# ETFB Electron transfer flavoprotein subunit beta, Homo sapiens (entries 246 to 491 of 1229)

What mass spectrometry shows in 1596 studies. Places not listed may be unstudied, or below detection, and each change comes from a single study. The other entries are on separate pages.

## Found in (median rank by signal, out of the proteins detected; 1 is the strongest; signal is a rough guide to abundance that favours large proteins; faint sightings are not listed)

metastatic tumor: no. 300 of 2100 (1 study)
PEO1 cells: no. 520 of 6300 (1 study)
breast tumor: no. 410 of 3900 (6 studies, 230 to 480)
pancreatic tumor epithelium: no. 370 of 3200 (1 study)
SW480 and SW620 cells: no. 390 of 3700 (1 study)
A549-hACE2 cells: no. 540 of 6700 (1 study)
duodenum: no. 240 of 1300 (2 studies, 130 to 350)
kidney tubular epithelial cells: no. 630 of 9200 (1 study)
colorectal tumor: no. 420 of 4000 (5 studies, 320 to 1100)
OKF6/TERT1 cells: no. 420 of 4100 (1 study)
vertebra: no. 500 of 5700 (1 study)
double-positive cells: no. 500 of 5800 (1 study)
skin organoid epidermis: no. 560 of 7100 (1 study)
neurons: no. 500 of 5800 (1 study)
AsPC-1 cells: no. 420 of 4000 (3 studies, 310 to 550)
cerebellar cortex: no. 260 of 1500 (1 study)
WM239A cells: no. 570 of 7200 (1 study)
bladder cancer cell lines: no. 470 of 4900 (1 study)
SCC-25 cells: no. 380 of 3300 (1 study)
H1299 cells: no. 580 of 7300 (3 studies, 250 to 1100)
HEK293 cells: no. 500 of 5400 (53 studies, middle half 340 to 600)
MKN cells: no. 320 of 2200 (1 study)
Huh7 cells (Homo sapiens with Zika virus): no. 290 of 1800 (1 study)
amniotic fluid cells: no. 360 of 2700 (1 study)
macrophages: no. 410 of 3600 (2 studies, 320 to 500)
liver sinusoidal endothelial cells: no. 570 of 6800 (1 study)
Burkitt lymphoma tumor: no. 480 of 4900 (1 study)
HL-60 cells: no. 470 of 4600 (6 studies, 280 to 2600)
colon submucosa/wall: no. 380 of 3000 (1 study)
limbal epithelial stem cells: no. 440 of 4100 (1 study)
dermal fibroblasts: no. 510 of 5300 (10 studies, middle half 450 to 650)
MDA-MB-468 cells: no. 520 of 5600 (5 studies, 420 to 710)
visceral adipose tissue: no. 330 of 2300 (3 studies, 320 to 520)
QBI-293 cells: no. 580 of 7000 (1 study)
BT40 cells: no. 480 of 4600 (1 study)
placental villi (Homo sapiens with Zika virus): no. 400 of 3200 (1 study)
RD cells: no. 610 of 7700 (2 studies, 540 to 680)
bone marrow: no. 430 of 3800 (2 studies, 280 to 590)
KM12 cells: no. 520 of 5500 (2 studies, 240 to 800)
A549 cells (Homo sapiens with Severe acute respiratory syndrome coronavirus 2): no. 450 of 4100 (4 studies, 380 to 490)
bone marrow leukemic blasts: no. 330 of 2200 (1 study)
A549-hACE2 cells (Homo sapiens with Severe acute respiratory syndrome coronavirus 2): no. 580 of 6700 (1 study)
EGI-1 cells: no. 540 of 5800 (1 study)
ileal surface epithelium: no. 230 of 1100 (1 study)
skeletal muscle fibers: no. 330 of 2200 (7 studies, 150 to 930)
synovial membrane: no. 590 of 7000 (1 study)
ML-2 cells: no. 540 of 5800 (1 study)
cerebral cortex: no. 530 of 5500 (5 studies, 430 to 860)
HLE-B3 cells: no. 490 of 4600 (1 study)
DLD-1 cells: no. 440 of 3800 (9 studies, middle half 400 to 560)
Capan-2 cells: no. 350 of 2400 (3 studies, 340 to 410)
SNU-423 cells: no. 580 of 6600 (1 study)
CHLA-266 cells: no. 380 of 2700 (1 study)
bronchial epithelial cells: no. 440 of 3700 (3 studies, 360 to 1300)
A375R cells: no. 540 of 5600 (1 study)
BT-549 cells: no. 550 of 5900 (4 studies, 490 to 760)
KMS-34 cells: no. 490 of 4700 (1 study)
293T cells (Homo sapiens with Severe acute respiratory syndrome coronavirus 2): no. 630 of 7600 (1 study)
A549 cells (Homo sapiens with Simian adenovirus Y25 with Severe acute respiratory syndrome coronavirus 2): no. 580 of 6400 (1 study)
451Lu cells: no. 460 of 4000 (1 study)
alveolar type 2 epithelial cells: no. 370 of 2600 (1 study)
HCT-15 cells: no. 560 of 5900 (2 studies, 530 to 590)
pancreatic duct-like organoids: no. 520 of 5200 (2 studies, 400 to 640)
memory T cells: no. 540 of 5500 (1 study)
SiHa cells (Homo sapiens with Human papillomavirus type 16): no. 460 of 3900 (1 study)
BLM cells: no. 640 of 7700 (1 study)
mammary epithelial and breast cancer cell lines: no. 480 of 4300 (1 study)
neural progenitor cells: no. 560 of 5700 (5 studies, 530 to 1100)
OCI-Ly1 cells: no. 650 of 7900 (1 study)
NUGC cells: no. 350 of 2200 (1 study)
SIG-M5 cells: no. 560 of 5800 (1 study)
HSC-6 cells: no. 420 of 3200 (1 study)
neuroepithelial stem cells: no. 420 of 3200 (1 study)
SCC61 cells: no. 420 of 3300 (1 study)
brain microvascular endothelial cells: no. 520 of 4900 (5 studies, 410 to 580)
CD4+ CAR-T cells: no. 530 of 5100 (1 study)
olfactory mucosa: no. 430 of 3300 (1 study)
NCI-H660 cells: no. 730 of 9500 (1 study)
cultured adipocytes: no. 580 of 6000 (1 study)
pelvis bone marrow: no. 560 of 5500 (1 study)
SW1710 cells: no. 380 of 2500 (1 study)
bone marrow mesenchymal stem cells: no. 480 of 4000 (3 studies, 380 to 670)
HaCaT cells (Homo sapiens with Human alphaherpesvirus 1): no. 580 of 5800 (1 study)
SK-N-BE(2) cells: no. 610 of 6600 (2 studies, 190 to 1000)
HMy2.C1R cells: no. 670 of 7700 (1 study)
A431/CCKBR cells: no. 450 of 3500 (1 study)
glioblastoma tumor: no. 420 of 3100 (1 study)
MCF10A cells: no. 440 of 3400 (11 studies, middle half 260 to 470)
liver endothelial cells: no. 700 of 8400 (1 study)
ovarian tumor: no. 660 of 7300 (3 studies, 500 to 860)
granulosa cells: no. 480 of 4000 (4 studies, 330 to 890)
urothelial tumoroids: no. 480 of 3800 (1 study)
MUTZ-3 cells: no. 500 of 4200 (1 study)
HPAF-II cells: no. 400 of 2700 (3 studies, 77 to 430)
intrahepatic cholangiocarcinoma cell lines: no. 400 of 2700 (1 study)
KG-1 cells: no. 600 of 6000 (1 study)
motor cortex: no. 430 of 3000 (1 study)
SEM cells: no. 700 of 8100 (1 study)
DKFZ-BT66 cells: no. 590 of 5700 (1 study)
peripheral blood mononuclear cells: no. 600 of 5900 (5 studies, 100 to 930)
blood outgrowth endothelial cells: no. 710 of 8300 (1 study)
Hs 578T cells: no. 600 of 5800 (1 study)
GSC456 glioblastoma stem cells: no. 660 of 7000 (1 study)
CD4+CCR6+ T cells: no. 560 of 5000 (1 study)
bone marrow reticulocytes: no. 330 of 1700 (1 study)
U937 cells: no. 580 of 5400 (6 studies, 340 to 940)
type 1 skeletal muscle fibers: no. 340 of 1900 (1 study)
THP-1 cells (Homo sapiens with Semliki Forest virus): no. 550 of 4900 (1 study)
differentiated neural progenitor cells: no. 610 of 5900 (1 study)
A-498 cells: no. 580 of 5300 (2 studies)
premotor cortex: no. 480 of 3700 (1 study)
OCI-AML2 cells: no. 580 of 5200 (2 studies, 340 to 810)
placental villi: no. 450 of 3200 (1 study)
ovarian carcinoma: no. 530 of 4400 (1 study)
OMM2.5 cells: no. 460 of 3400 (1 study)
MIA PaCa-2 cells: no. 570 of 5100 (13 studies, middle half 350 to 620)
epidermis of skin equivalent: no. 480 of 3700 (1 study)
KBM-7 cells: no. 690 of 7500 (1 study)
PL45 cells: no. 400 of 2500 (1 study)
NCI-H1975 cells: no. 590 of 5500 (2 studies, 540 to 640)
osteoblasts: no. 680 of 7100 (1 study)
iPSC-derived podocytes: no. 470 of 3400 (1 study)
MDA-MB-435 cells: no. 360 of 2000 (1 study)
Huh7 cells (Homo sapiens with Poliovirus): no. 340 of 1800 (1 study)
hematopoietic stem cells: no. 480 of 3500 (1 study)
dentate gyrus: no. 570 of 4900 (1 study)
tumor: no. 640 of 6200 (1 study)
induced regulatory T cells: no. 480 of 3500 (1 study)
MOLM-13 cells: no. 560 of 4800 (4 studies, 390 to 630)
terminal ileum: no. 320 of 1500 (1 study)
ascending colon: no. 390 of 2300 (1 study)
sperm: no. 420 of 2600 (9 studies, middle half 220 to 640)
dorsolateral prefrontal cortex: no. 440 of 2800 (1 study)
Huh7 xenograft tumor (Homo sapiens with Mus musculus): no. 540 of 4400 (1 study)
pelvis: no. 600 of 5400 (1 study)
melanoma tumor: no. 430 of 2700 (1 study)
placenta: no. 330 of 1600 (3 studies, 320 to 370)
T2 cells: no. 560 of 4700 (1 study)
tumor-associated macrophages: no. 560 of 4700 (2 studies, 200 to 930)
LNCaP-abl cells: no. 360 of 1900 (1 study)
ABC-1 cells: no. 480 of 3300 (1 study)
A549 cells (Homo sapiens with Human adenovirus C serotype 5): no. 620 of 5600 (1 study)
mature monocyte-derived dendritic cells (Homo sapiens with human herpesvirus 1): no. 510 of 3800 (1 study)
mammary xenograft tumor (Homo sapiens with Mus musculus): no. 750 of 8100 (1 study)
patient-derived glioblastoma cells: no. 530 of 4100 (1 study)
cardiac endothelial cells: no. 760 of 8400 (1 study)
glioblastoma: no. 490 of 3400 (8 studies, middle half 420 to 670)
HCA2 fibroblasts: no. 370 of 2000 (1 study)
HFF-1 cells (Homo sapiens with Human betaherpesvirus 5): no. 590 of 5100 (1 study)
PC-3 cells: no. 640 of 5800 (10 studies, middle half 550 to 660)
bone marrow mesenchymal stromal cells: no. 580 of 4800 (2 studies, 440 to 720)
brain: no. 570 of 4700 (5 studies, 170 to 720)
lentoid bodies: no. 780 of 8700 (1 study)
U1 cells (Homo sapiens with Human immunodeficiency virus 1): no. 680 of 6400 (1 study)
synovial fibroblasts: no. 540 of 4100 (2 studies, 400 to 670)
LM3 cells: no. 610 of 5300 (1 study)
exocrine pancreas parenchyma: no. 420 of 2500 (1 study)
CuFi-5 cells: no. 510 of 3700 (1 study)
Flp-In 293 cells: no. 740 of 7700 (1 study)
mesangial cells: no. 700 of 6800 (1 study)
UPMM2 cells: no. 460 of 3000 (1 study)
Huh-7 Lunet cells: no. 440 of 2700 (1 study)
OCI-AML3 cells: no. 560 of 4300 (3 studies, 300 to 580)
H292 cells: no. 350 of 1700 (1 study)
SET-2 cells: no. 650 of 5900 (1 study)
naive T cells: no. 620 of 5400 (1 study)
THP-1 macrophages (Homo sapiens with Vaccinia virus): no. 720 of 7200 (1 study)
JJN-3 cells: no. 780 of 8400 (1 study)
nasal epithelium ALI culture: no. 560 of 4300 (1 study)
monocytes: no. 460 of 2900 (4 studies, 360 to 600)
HFFF2 cells: no. 700 of 6700 (1 study)
pancreatic tumor: no. 610 of 5100 (4 studies, 530 to 1000)
epidermal keratinocytes: no. 460 of 2900 (3 studies, 290 to 720)
occipital cortex: no. 530 of 3800 (1 study)
hippocampal graft (Homo sapiens with Mus musculus): no. 750 of 7600 (1 study)
medulla oblongata: no. 460 of 2900 (1 study)
HUVEC: no. 670 of 6000 (7 studies, 470 to 1000)
SQ20B cells: no. 490 of 3200 (1 study)
EBC-1 cells: no. 610 of 5000 (2 studies, 560 to 660)
BJ-5ta cells: no. 690 of 6400 (1 study)
ERα-CALUX cells: no. 600 of 4700 (1 study)
KURAMOCHI cells: no. 620 of 5100 (1 study)
melanoma: no. 740 of 7300 (3 studies, 690 to 760)
HCT116 cells: no. 620 of 5100 (34 studies, middle half 500 to 730)
Ishikawa cells: no. 640 of 5400 (2 studies, 500 to 780)
nasal epithelium ALI culture (Homo sapiens with Severe acute respiratory syndrome coronavirus 2): no. 570 of 4300 (1 study)
OSU-CLL cells: no. 250 of 840 (1 study)
HaCaT cells: no. 420 of 2300 (10 studies, middle half 400 to 530)
SeAx cells: no. 520 of 3500 (1 study)
SKOV3-IP1 cells: no. 700 of 6300 (1 study)
giant cell tumor of bone cells: no. 740 of 7000 (1 study)
cerebellum: no. 540 of 3700 (5 studies, 370 to 810)
H1944 cells: no. 460 of 2700 (1 study)
SD-1 cells: no. 670 of 5700 (1 study)
aortic endothelial cells: no. 690 of 6100 (2 studies, 580 to 810)
VM-Cub-1 cells: no. 430 of 2400 (1 study)
OVCAR-3 cells: no. 760 of 7300 (3 studies, 740 to 980)
pancreatic cancer cells: no. 700 of 6300 (3 studies, 99 to 1100)
RS4;11 cells: no. 680 of 5800 (1 study)
MEL202 R625G-DEG cells: no. 790 of 7900 (1 study)
urothelial tumor cells: no. 540 of 3700 (1 study)
DKFZ-BT40 cells: no. 670 of 5600 (1 study)
LS174T cells: no. 610 of 4700 (2 studies, 500 to 720)
CD4+ T cells: no. 460 of 2700 (5 studies, 130 to 680)
143B cells: no. 600 of 4500 (1 study)
SK-OV-3 cells: no. 520 of 3400 (6 studies, 170 to 730)
neural stem cells: no. 820 of 8400 (2 studies, 610 to 1000)
ES-2 cells: no. 620 of 4800 (1 study)
SNU-387 cells: no. 710 of 6300 (2 studies, 310 to 1100)
mesenchymal stem cells: no. 620 of 4800 (4 studies, 230 to 710)
pancreatic cancer cell lines: no. 540 of 3500 (1 study)
mature monocyte-derived dendritic cells: no. 560 of 3800 (1 study)
A549-ACE2 cells: no. 670 of 5400 (2 studies, 630 to 700)
T cells: no. 550 of 3700 (7 studies, 290 to 1500)
mature monocyte-derived dendritic cells (Homo sapiens with human herpesvirus 2): no. 560 of 3800 (1 study)
olfactory bulb: no. 500 of 3000 (2 studies, 380 to 620)
lymphoblastoid cells: no. 550 of 3600 (2 studies, 500 to 600)
OV231 cells: no. 770 of 7200 (1 study)
muscle-tendon tissue: no. 500 of 3000 (1 study)
Panc-1 cells: no. 670 of 5300 (9 studies, middle half 600 to 790)
lung endothelial cells: no. 840 of 8500 (1 study)
HD-MB03 cells: no. 600 of 4300 (2 studies, 380 to 830)
HBEC3-KT cells: no. 620 of 4600 (1 study)
A549-ACE2 cells (Homo sapiens with Severe acute respiratory syndrome coronavirus 2): no. 680 of 5400 (2 studies, 630 to 720)
Ramos cells: no. 620 of 4500 (5 studies, 390 to 700)
lung microvascular endothelial cells: no. 620 of 4600 (1 study)
iPSC-derived endothelial cells: no. 760 of 6700 (1 study)
monocytes (Homo sapiens with Zika virus): no. 490 of 2800 (1 study)
CD34+ bone marrow cells: no. 590 of 4100 (1 study)
CFPAC-1 cells: no. 430 of 2200 (2 studies, 410 to 460)
THP-1 macrophages: no. 530 of 3200 (11 studies, middle half 430 to 620)
renal proximal tubular epithelial cells: no. 810 of 7500 (1 study)
platelets: no. 520 of 3100 (7 studies, 430 to 840)
iPSC-derived neuronal cells: no. 820 of 7600 (1 study)
A549-ACE2 cells (Homo sapiens with Severe acute respiratory syndrome-related coronavirus): no. 710 of 5700 (1 study)
stem cell-derived islets: no. 640 of 4700 (1 study)
PNT1A cells: no. 680 of 5300 (1 study)
LX-2 cells: no. 800 of 7300 (2 studies, 510 to 1100)
UPMM3 cells: no. 540 of 3200 (1 study)
podocytes: no. 490 of 2700 (2 studies, 370 to 600)
Mono-Mac-6 cells: no. 730 of 6000 (1 study)
skull: no. 620 of 4200 (2 studies, 510 to 720)
meninges: no. 500 of 2800 (2 studies, 320 to 680)
placenta barrier model: no. 800 of 7000 (1 study)
NIH:OVCAR-3 cells: no. 670 of 4900 (1 study)
pluripotent stem cells: no. 720 of 5600 (1 study)